## ITPA, Inosine triphosphate pyrophosphatase, Bos taurus

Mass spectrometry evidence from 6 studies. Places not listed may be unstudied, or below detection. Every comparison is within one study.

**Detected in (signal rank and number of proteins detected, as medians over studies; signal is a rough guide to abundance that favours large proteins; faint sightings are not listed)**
* submandibular gland — #1200 of 3100 (1 study)
* kidney — #2500 of 5200 (1 study)
* anterior pituitary — #2300 of 3800 (1 study)
* rumen epithelium — #2100 of 3000 (1 study)
* arcuate nucleus — #2700 of 4300 (1 study)
* testis — #3000 of 4400 (1 study)